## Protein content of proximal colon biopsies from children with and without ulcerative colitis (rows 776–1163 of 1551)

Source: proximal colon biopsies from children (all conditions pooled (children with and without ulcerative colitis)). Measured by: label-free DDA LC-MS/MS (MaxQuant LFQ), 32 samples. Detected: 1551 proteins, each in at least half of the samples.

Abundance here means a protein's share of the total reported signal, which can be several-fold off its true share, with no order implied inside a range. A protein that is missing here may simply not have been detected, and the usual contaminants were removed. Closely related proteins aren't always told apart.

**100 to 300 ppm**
Gene	Accession	Protein name
ADD1	P35611	Alpha-adducin
AFG3L2	Q9Y4W6	Mitochondrial inner membrane m-AAA protease component AFG3L2
AGR3	Q8TD06	Anterior gradient protein 3
AP1B1	Q10567	AP-1 complex subunit beta-1
ASL	P04424	Argininosuccinate lyase
ATP2A3	Q93084	Sarcoplasmic/endoplasmic reticulum calcium ATPase 3
ATP5F1D	P30049	ATP synthase F(1) complex subunit delta, mitochondrial
BDH1	Q02338	D-beta-hydroxybutyrate dehydrogenase, mitochondrial
C4A	P0C0L4	Complement C4-A
CDH1	P12830	Cadherin-1
CGN	Q9P2M7	Cingulin
CLTB	P09497	Clathrin light chain B
CNBP	P62633	CCHC-type zinc finger nucleic acid binding protein
CNPY2	F8VXJ7	Canopy FGF signaling regulator 2
COX7A2	P14406	Cytochrome c oxidase subunit 7A2, mitochondrial
CTSC	P53634	Dipeptidyl peptidase 1
CTSS	P25774	Cathepsin S
DCTN1	Q14203	Dynactin subunit 1
DDAH2	O95865	Putative hydrolase DDAH2
DDB1	Q16531	DNA damage-binding protein 1
DPP3	Q9NY33	Dipeptidyl peptidase 3
EHD2	Q9NZN4	EH domain-containing protein 2
EIF3H	O15372	Eukaryotic translation initiation factor 3 subunit H
EML4	Q9HC35	Echinoderm microtubule-associated protein-like 4
ERAP1	Q9NZ08	Endoplasmic reticulum aminopeptidase 1
FARSA	Q9Y285	Phenylalanine--tRNA ligase alpha subunit
FARSB	Q9NSD9	Phenylalanine--tRNA ligase beta subunit
HSPH1	Q92598	Heat shock protein 105 kDa
IARS2	Q9NSE4	Isoleucine--tRNA ligase, mitochondrial
IST1	P53990	IST1 homolog
LAMA5	O15230	Laminin subunit alpha-5
MAGT1	Q9H0U3	Dolichyl-diphosphooligosaccharide--protein glycosyltransferase subunit MAGT1
MANF	P55145	Mesencephalic astrocyte-derived neurotrophic factor
MAPK1	P28482	Mitogen-activated protein kinase 1
MAPK3	P27361	Mitogen-activated protein kinase 3
ME2	P23368	NAD-dependent malic enzyme, mitochondrial
NDUFA7	O95182	NADH dehydrogenase [ubiquinone] 1 alpha subcomplex subunit 7
NOLC1	Q14978	Nucleolar and coiled-body phosphoprotein 1
NPC2	P61916	NPC intracellular cholesterol transporter 2
PGLS	O95336	6-phosphogluconolactonase
PLIN3	O60664	Perilipin-3
POLR2A	P24928	DNA-directed RNA polymerase II subunit RPB1
PSMB4	P28070	Proteasome subunit beta type-4
PSMB8	P28062	Proteasome subunit beta type-8
PSMB9	P28065	Proteasome subunit beta type-9
PSMC2	P35998	26S proteasome regulatory subunit 7
PSMC6	P62333	26S proteasome regulatory subunit 10B
PSMD1	Q99460	26S proteasome non-ATPase regulatory subunit 1
PSMD2	Q13200	26S proteasome non-ATPase regulatory subunit 2
PTPN6	P29350	Tyrosine-protein phosphatase non-receptor type 6
RAB8A	P61006	Ras-related protein Rab-8A
RARS1	P54136	Arginine--tRNA ligase, cytoplasmic
RPS27L	Q71UM5	Ribosomal protein eS27-like
SEC23B	Q15437	Protein transport protein Sec23B
SET/SETSIP	Q01105	Protein SET
SF3B3	Q15393	Splicing factor 3B subunit 3
SLC12A2	P55011	Solute carrier family 12 member 2
SNRNP200	O75643	U5 small nuclear ribonucleoprotein 200 kDa helicase
SUB1	P53999	Activated RNA polymerase II transcriptional coactivator p15
TFRC	P02786	Transferrin receptor protein 1
TICAM2/TMED7	Q86XR7	TIR domain-containing adapter molecule 2
TOMM70	O94826	Mitochondrial import receptor subunit TOM70
TRIM25	Q14258	E3 ubiquitin/ISG15 ligase TRIM25

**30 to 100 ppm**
Gene name	Protein id	Protein
ABCD3	P28288	ATP-binding cassette sub-family D member 3
ABHD11	Q8NFV4	sn-1-specific diacylglycerol lipase ABHD11
ACOX1	Q15067	Peroxisomal acyl-coenzyme A oxidase 1
ACSS2	Q9NR19	Acetyl-coenzyme A synthetase, cytoplasmic
ACTR1A/ACTR1B	P61163	Alpha-centractin
ADAR	P55265	Double-stranded RNA-specific adenosine deaminase
AIMP2	Q13155	Aminoacyl tRNA synthase complex-interacting multifunctional protein 2
AIP	O00170	AH receptor-interacting protein
AKR1C3	P42330	Aldo-keto reductase family 1 member C3
AKR7A2	O43488	Aflatoxin B1 aldehyde reductase member 2
ALDH3A2	P51648	Aldehyde dehydrogenase family 3 member A2
ALYREF	Q86V81	THO complex subunit 4
ANXA3	P12429	Annexin A3
AOC1	P19801	Diamine oxidase [copper-containing]
AP1G1	O43747	AP-1 complex subunit gamma-1
AP3B1	O00203	AP-3 complex subunit beta-1
API5	Q9BZZ5	Apoptosis inhibitor 5
APOA4	P06727	Apolipoprotein A-IV
APOBR	Q0VD83	Apolipoprotein B receptor
APOE	P02649	Apolipoprotein E
APOH	P02749	Beta-2-glycoprotein 1
ARHGAP1	Q07960	Rho GTPase-activating protein 1
ARL8A	Q96BM9	ADP-ribosylation factor-like protein 8A
ASAH1	Q13510	Acid ceramidase
ATAD3A/ATAD3B	Q9NVI7	ATPase family AAA domain-containing protein 3A
ATP1B3	P54709	Sodium/potassium-transporting ATPase subunit beta-3
ATP2B4	P23634	Plasma membrane calcium-transporting ATPase 4
ATP5ME	P56385	ATP synthase F(0) complex subunit e, mitochondrial
ATP5MF	P56134	ATP synthase F(0) complex subunit f, mitochondrial
ATP5MK	Q96IX5	ATP synthase F(0) complex subunit k, mitochondrial
ATP6V1A	P38606	V-type proton ATPase catalytic subunit A
AZU1	P20160	Azurocidin
BASP1	P80723	Brain acid soluble protein 1
BGN	P21810	Biglycan
BLVRB	P30043	Flavin reductase (NADPH)
BOLA2	Q9H3K6	BolA-like protein 2
BPNT1	O95861	3'(2'),5'-bisphosphate nucleotidase 1
BSG	P35613	Basigin
BTF3	P20290	Transcription factor BTF3
BUB3	O43684	Mitotic checkpoint protein BUB3
BZW2	Q9Y6E2	eIF5-mimic protein 1
C1QC	P02747	Complement C1q subcomponent subunit C
CALU	O43852	Calumenin
CAMK2D	Q13557	Calcium/calmodulin-dependent protein kinase type II subunit delta
CAPN2	P17655	Calpain-2 catalytic subunit
CAPZA2	P47755	F-actin-capping protein subunit alpha-2
CBX3	Q13185	Chromobox protein homolog 3
CD14	P08571	Monocyte differentiation antigen CD14
CD163	Q86VB7	Scavenger receptor cysteine-rich type 1 protein M130
CD38	P28907	ADP-ribosyl cyclase/cyclic ADP-ribose hydrolase 1
CEACAM5	P06731	Cell adhesion molecule CEACAM5
CEACAM7	Q14002	Cell adhesion molecule CEACAM7
CES2	O00748	Cocaine esterase
CFB	P00751	Complement factor B
CHCHD2/CHCHD2P9	Q9Y6H1	Coiled-coil-helix-coiled-coil-helix domain-containing protein 2
CHGA	P10645	Chromogranin-A
CHMP1A	Q9HD42	Charged multivesicular body protein 1a
CLDN3	O15551	Claudin-3
CLU	P10909	Clusterin
CMAS	Q8NFW8	N-acylneuraminate cytidylyltransferase
CNN2	Q99439	Calponin-2
COA3	Q9Y2R0	Cytochrome c oxidase assembly factor 3 homolog, mitochondrial
COL18A1	P39060	Collagen alpha-1(XVIII) chain
COMT	P21964	Catechol O-methyltransferase
COPZ1	P61923	Coatomer subunit zeta-1
CPT2	P23786	Carnitine O-palmitoyltransferase 2, mitochondrial
CPVL	Q9H3G5	Probable serine carboxypeptidase CPVL
CRIP1	P50238	Cysteine-rich protein 1
CRYL1	Q9Y2S2	Lambda-crystallin homolog
CRYZ	Q08257	Quinone oxidoreductase
CTSA	P10619	Lysosomal protective protein
CYFIP1	Q7L576	Cytoplasmic FMR1-interacting protein 1
DAD1	P61803	Dolichyl-diphosphooligosaccharide--protein glycosyltransferase subunit DAD1
DAP3	P51398	Small ribosomal subunit protein mS29
DCTN2	Q13561	Dynactin subunit 2
DCXR	Q7Z4W1	L-xylulose reductase
DDX1	Q92499	ATP-dependent RNA helicase DDX1
DEK	P35659	Protein DEK
DHRS11	Q6UWP2	Dehydrogenase/reductase SDR family member 11
DHRS4	Q9BTZ2	Dehydrogenase/reductase SDR family member 4
DHX15	O43143	ATP-dependent RNA helicase DHX15
DNAJA1	P31689	DnaJ homolog subfamily A member 1
DPP7	Q9UHL4	Dipeptidyl peptidase 2
DUOX2	Q9NRD8	Dual oxidase 2
DUT	P33316	Deoxyuridine 5'-triphosphate nucleotidohydrolase, mitochondrial
EHD4	Q9H223	EH domain-containing protein 4
EIF2S1	P05198	Eukaryotic translation initiation factor 2 subunit 1
EIF2S2	P20042	Eukaryotic translation initiation factor 2 subunit 2
EIF2S3/EIF2S3B	P41091	Eukaryotic translation initiation factor 2 subunit 3
EIF3B	P55884	Eukaryotic translation initiation factor 3 subunit B
EIF3D	O15371	Eukaryotic translation initiation factor 3 subunit D
EIF3F	O00303	Eukaryotic translation initiation factor 3 subunit F
EIF3I	Q13347	Eukaryotic translation initiation factor 3 subunit I
EIF4G1	Q04637	Eukaryotic translation initiation factor 4 gamma 1
EIF6	P56537	Eukaryotic translation initiation factor 6
EML2	O95834	Echinoderm microtubule-associated protein-like 2
ENTPD5	O75356	Nucleoside diphosphate phosphatase ENTPD5
EPB41L2	O43491	Band 4.1-like protein 2
EPHX1	P07099	Epoxide hydrolase 1
ERGIC1	Q969X5	Endoplasmic reticulum-Golgi intermediate compartment protein 1
ERO1A	Q96HE7	ERO1-like protein alpha
FAM120A	Q9NZB2	Constitutive coactivator of PPAR-gamma-like protein 1
FAM162A	Q96A26	Protein FAM162A
FAM3D	Q96BQ1	Protein FAM3D
FBLN1	P23142	Fibulin-1
FHL2	Q14192	Four and a half LIM domains protein 2
FKBP3	Q00688	Peptidyl-prolyl cis-trans isomerase FKBP3
FLII	Q13045	Protein flightless-1 homolog
FLNC	Q14315	Filamin-C
FLOT1	O75955	Flotillin-1
FLOT2	Q14254	Flotillin-2
FSCN1	Q16658	Fascin
G6PD	P11413	Glucose-6-phosphate 1-dehydrogenase
GARS1	P41250	Glycine--tRNA ligase
GART	P22102	Trifunctional purine biosynthetic protein adenosine-3
GBP1	P32455	Guanylate-binding protein 1
GCA	P28676	Grancalcin
GFUS	Q13630	GDP-L-fucose synthase
GHITM	Q9H3K2	Growth hormone-inducible transmembrane protein
GIMAP1	Q8WWP7	GTPase IMAP family member 1
GLIPR2	Q9H4G4	Golgi-associated plant pathogenesis-related protein 1
GLO1	Q04760	Lactoylglutathione lyase
GLRX	P35754	Glutaredoxin-1
GMPPA	Q96IJ6	Mannose-1-phosphate guanylyltransferase regulatory subunit alpha
GOLM1	Q8NBJ4	Golgi membrane protein 1
GORASP2	Q9H8Y8	Golgi reassembly-stacking protein 2
GPD2	P43304	Glycerol-3-phosphate dehydrogenase, mitochondrial
GPX1	P07203	Glutathione peroxidase 1
GRB2	P62993	Growth factor receptor-bound protein 2
GSPT1/GSPT2	P15170	Eukaryotic peptide chain release factor GTP-binding subunit ERF3A
GSTM3	P21266	Glutathione S-transferase Mu 3
H2AC6	Q93077	Histone H2A type 1-C
HARS1	P12081	Histidine--tRNA ligase, cytoplasmic
HCLS1	P14317	Hematopoietic lineage cell-specific protein
HDAC1	Q13547	Histone deacetylase 1
HDGF	P51858	Hepatoma-derived growth factor
HIVEP1	P15822	Zinc finger protein 40
HM13	Q8TCT9	Signal peptide peptidase
HSD17B10	Q99714	3-hydroxyacyl-CoA dehydrogenase type-2
HSD17B11	Q8NBQ5	Estradiol 17-beta-dehydrogenase 11
HSDL2	Q6YN16	Hydroxysteroid dehydrogenase-like protein 2
HUWE1	Q7Z6Z7	E3 ubiquitin-protein ligase HUWE1
IARS1	P41252	Isoleucine--tRNA ligase, cytoplasmic
ICAM1	P05362	Intercellular adhesion molecule 1
IGHG4	P01861	Immunoglobulin heavy constant gamma 4
IGHV3-15	A0A0B4J1V0	Immunoglobulin heavy variable 3-15
IGKV3-15/IGKV3D-7	P01624	Immunoglobulin kappa variable 3-15
ILF2	Q12905	Interleukin enhancer-binding factor 2
ILVBL	A1L0T0	2-hydroxyacyl-CoA lyase 2
IPO5	O00410	Importin-5
ITGA1	P56199	Integrin alpha-1
ITIH2	P19823	Inter-alpha-trypsin inhibitor heavy chain H2
JAKMIP1	Q96N16	Janus kinase and microtubule-interacting protein 1
KARS1	Q15046	Lysine--tRNA ligase
KCTD12	Q96CX2	BTB/POZ domain-containing protein KCTD12
KNG1	P01042	Kininogen-1
LAMA4	Q16363	Laminin subunit alpha-4
LAMB1	P07942	Laminin subunit beta-1
LAMB2	P55268	Laminin subunit beta-2
LMAN2	Q12907	Vesicular integral-membrane protein VIP36
LSM3	P62310	U6 snRNA-associated Sm-like protein LSm3
LSM6	P62312	U6 snRNA-associated Sm-like protein LSm6
LYPLA1	O75608	Acyl-protein thioesterase 1
LYPLA2	O95372	Acyl-protein thioesterase 2
MAGOHB	Q96A72	Protein mago nashi homolog 2
MAPRE1	Q15691	Microtubule-associated protein RP/EB family member 1
MARCKSL1	P49006	MARCKS-related protein
MBNL1	Q9NR56	Muscleblind-like protein 1
MCM3	P25205	DNA replication licensing factor MCM3
MIF	P14174	Macrophage migration inhibitory factor
MMP9	P14780	Matrix metalloproteinase-9
MNDA	P41218	Myeloid cell nuclear differentiation antigen
MOGS	Q13724	Mannosyl-oligosaccharide glucosidase
MT-ATP8	P03928	ATP synthase F(0) complex subunit 8
MYLK	Q15746	Myosin light chain kinase, smooth muscle
MYO1A	Q9UBC5	Unconventional myosin-Ia
MYO6	Q9UM54	Unconventional myosin-VI
MYOF	Q9NZM1	Myoferlin
NAGK	Q9UJ70	N-acetyl-D-glucosamine kinase
NAPRT	Q6XQN6	Nicotinate phosphoribosyltransferase
NASP	P49321	Nuclear autoantigenic sperm protein
NCKAP1	Q9Y2A7	Nck-associated protein 1
NDRG1	Q92597	Protein NDRG1
NDUFA10	O95299	NADH dehydrogenase [ubiquinone] 1 alpha subcomplex subunit 10, mitochondrial
NDUFA6	P56556	NADH dehydrogenase [ubiquinone] 1 alpha subcomplex subunit 6
NDUFA9	Q16795	NADH dehydrogenase [ubiquinone] 1 alpha subcomplex subunit 9, mitochondrial
NDUFB10	O96000	NADH dehydrogenase [ubiquinone] 1 beta subcomplex subunit 10
NDUFB4	O95168	NADH dehydrogenase [ubiquinone] 1 beta subcomplex subunit 4
NDUFB7	P17568	NADH dehydrogenase [ubiquinone] 1 beta subcomplex subunit 7
NDUFS2	O75306	NADH dehydrogenase [ubiquinone] iron-sulfur protein 2, mitochondrial
NDUFS6	O75380	NADH dehydrogenase [ubiquinone] iron-sulfur protein 6, mitochondrial
NDUFV1	P49821	NADH dehydrogenase [ubiquinone] flavoprotein 1, mitochondrial
NID1	P14543	Nidogen-1
NIT2	Q9NQR4	Omega-amidase NIT2
NMES1	Q9C002	Normal mucosa of esophagus-specific gene 1 protein
NOP58	Q9Y2X3	Nucleolar protein 58
NPEPPS	P55786	Puromycin-sensitive aminopeptidase
NSFL1C	Q9UNZ2	NSFL1 cofactor p47
NUCKS1	Q9H1E3	Nuclear ubiquitous casein and cyclin-dependent kinase substrate 1
OCIAD1	Q9NX40	OCIA domain-containing protein 1
OCIAD2	Q56VL3	OCIA domain-containing protein 2
OXCT1	P55809	Succinyl-CoA:3-ketoacid coenzyme A transferase 1, mitochondrial
PACSIN2	Q9UNF0	Protein kinase C and casein kinase substrate in neurons protein 2
PALLD	Q8WX93	Palladin
PARP4	Q9UKK3	Protein mono-ADP-ribosyltransferase PARP4
PCCA	P05165	Propionyl-CoA carboxylase alpha chain, mitochondrial
PCCB	P05166	Propionyl-CoA carboxylase beta chain, mitochondrial
PDLIM5	Q96HC4	PDZ and LIM domain protein 5
PFKP	Q01813	ATP-dependent 6-phosphofructokinase, platelet type
PGAM5	Q96HS1	Serine/threonine-protein phosphatase PGAM5, mitochondrial
PGRMC2	O15173	Membrane-associated progesterone receptor component 2
PKP3	Q9Y446	Plakophilin-3
PLVAP	Q9BX97	Plasmalemma vesicle-associated protein
PML	P29590	Protein PML
PPA2	Q9H2U2	Inorganic pyrophosphatase 2, mitochondrial
PPIF	P30405	Peptidyl-prolyl cis-trans isomerase F, mitochondrial
PPM1G	O15355	Protein phosphatase 1G
PRELP	P51888	Prolargin
PREP	P48147	Prolyl endopeptidase
PRKACA	P17612	cAMP-dependent protein kinase catalytic subunit alpha
PRPF19	Q9UMS4	Pre-mRNA-processing factor 19
PRPS1	P60891	Ribose-phosphate pyrophosphokinase 1
PRRC1	Q96M27	Protein PRRC1
PSMB1	P20618	Proteasome subunit beta type-1
PSMB10	P40306	Proteasome subunit beta type-10
PSMB3	P49720	Proteasome subunit beta type-3
PSMB6	P28072	Proteasome subunit beta type-6
PSMC1	P62191	26S proteasome regulatory subunit 4
PSMC4	P43686	26S proteasome regulatory subunit 6B
PSMC5	P62195	26S proteasome regulatory subunit 8
PSMD11	O00231	26S proteasome non-ATPase regulatory subunit 11
PSMD3	O43242	26S proteasome non-ATPase regulatory subunit 3
PTPRC	P08575	Receptor-type tyrosine-protein phosphatase C
PYCARD	Q9ULZ3	Apoptosis-associated speck-like protein containing a CARD
QARS1	P47897	Glutamine--tRNA ligase
RAB5C	P51148	Ras-related protein Rab-5C
RAC1/RAC3	P63000	Ras-related C3 botulinum toxin substrate 1
RALA	P11233	Ras-related protein Ral-A
RBBP7	Q16576	Histone-binding protein RBBP7
RCC2	Q9P258	Protein RCC2
RCN1	Q15293	Reticulocalbin-1
RHOG	P84095	Rho-related GTP-binding protein RhoG
RPA1	P27694	Replication protein A 70 kDa DNA-binding subunit
RPL36	Q9Y3U8	Large ribosomal subunit protein eL36
RPL9	P32969	Large ribosomal subunit protein uL6
RPS6KA3	P51812	Ribosomal protein S6 kinase alpha-3
RTRAF	Q9Y224	RNA transcription, translation and transport factor protein
RUVBL1	Q9Y265	RuvB-like 1
RUVBL2	Q9Y230	RuvB-like 2
SAFB	Q15424	Scaffold attachment factor B1
SAP18	O00422	Histone deacetylase complex subunit SAP18
SARNP	P82979	SAP domain-containing ribonucleoprotein
SARS1	P49591	Serine--tRNA ligase, cytoplasmic
SEC13	P55735	Protein SEC13 homolog
SEC24C	P53992	Protein transport protein Sec24C
SEC61G	P60059	Protein transport protein Sec61 subunit gamma
SEC62	Q99442	Translocation protein SEC62
SERPINA3	P01011	Alpha-1-antichymotrypsin
SERPINB6	P35237	Serpin B6
SERPINC1	P01008	Antithrombin-III
SF3B1	O75533	Splicing factor 3B subunit 1
SFXN1	Q9H9B4	Sideroflexin-1
SFXN3	Q9BWM7	Sideroflexin-3
SIAE	Q9HAT2	Sialate O-acetylesterase
SLC25A20	O43772	Mitochondrial carnitine/acylcarnitine carrier protein
SLC26A3	P40879	Chloride anion exchanger
SLIRP	Q9GZT3	SRA stem-loop-interacting RNA-binding protein, mitochondrial
SNRNP70	P08621	U1 small nuclear ribonucleoprotein 70 kDa
SNRPA	P09012	U1 small nuclear ribonucleoprotein A
SNRPG/SNRPGP15	P62308	Small nuclear ribonucleoprotein G
SNU13	P55769	NHP2-like protein 1
SPATS2L	Q9NUQ6	SPATS2-like protein
SPINK1	P00995	Serine protease inhibitor Kazal-type 1
SRC	P12931	Proto-oncogene tyrosine-protein kinase Src
SRP54	P61011	Signal recognition particle subunit SRP54
SRP68	Q9UHB9	Signal recognition particle subunit SRP68
SRPRB	Q9Y5M8	Signal recognition particle receptor subunit beta
SRRM2	Q9UQ35	Serine/arginine repetitive matrix protein 2
SSR1	P43307	Translocon-associated protein subunit alpha
STMN1	P16949	Stathmin
STT3B	Q8TCJ2	Dolichyl-diphosphooligosaccharide--protein glycosyltransferase subunit STT3B
STX7	O15400	Syntaxin-7
SULT1B1	O43704	Sulfotransferase 1B1
SUPT16H	Q9Y5B9	FACT complex subunit SPT16
SYNGR2	O43760	Synaptogyrin-2
TAP1	Q03518	Antigen peptide transporter 1
TAP2	Q03519	Antigen peptide transporter 2
TARS1	P26639	Threonine--tRNA ligase 1, cytoplasmic
TBCA	O75347	Tubulin-specific chaperone A
TBL2	Q9Y4P3	Transducin beta-like protein 2
TCEA1	P23193	Transcription elongation factor A protein 1
TES	Q9UGI8	Testin
TFAM	Q00059	Transcription factor A, mitochondrial
TFG	Q92734	Protein TFG
THRAP3	Q9Y2W1	Thyroid hormone receptor-associated protein 3
TMED2	Q15363	Transmembrane emp24 domain-containing protein 2
TMED9	Q9BVK6	Transmembrane emp24 domain-containing protein 9
TNC	P24821	Tenascin
TNPO1	Q92973	Transportin-1
TNS1	Q9HBL0	Tensin-1
TOP1	P11387	DNA topoisomerase 1
TOR1AIP1	Q5JTV8	Torsin-1A-interacting protein 1
TPD52L2	O43399	Tumor protein D54
TRAP1	Q12931	Heat shock protein 75 kDa, mitochondrial
TTC38	Q5R3I4	Tetratricopeptide repeat protein 38
TUBA4A	P68366	Tubulin alpha-4A chain
TWF1	Q12792	Twinfilin-1
TXNDC17	Q9BRA2	Thioredoxin domain-containing protein 17
TXNL1	O43396	Thioredoxin-like protein 1
U2AF1	Q01081	Splicing factor U2AF 35 kDa subunit
UFC1	Q9Y3C8	Ubiquitin-fold modifier-conjugating enzyme 1
UFL1	O94874	E3 UFM1-protein ligase 1
UQCRB	P14927	Cytochrome b-c1 complex subunit 7
USP14	P54578	Ubiquitin carboxyl-terminal hydrolase 14
USP5	P45974	Ubiquitin carboxyl-terminal hydrolase 5
USP7	Q93009	Ubiquitin carboxyl-terminal hydrolase 7
VAMP3/VAMP2	Q15836	Vesicle-associated membrane protein 3
VAPB	O95292	Vesicle-associated membrane protein-associated protein B/C
VAT1	Q99536	Synaptic vesicle membrane protein VAT-1 homolog
VTA1	Q9NP79	Vacuolar protein sorting-associated protein VTA1 homolog
VTN	P04004	Vitronectin
VWF	P04275	von Willebrand factor
YBX1	P67809	Y-box-binding protein 1
ZG16	O60844	Zymogen granule membrane protein 16
ZRANB2	O95218	Zinc finger Ran-binding domain-containing protein 2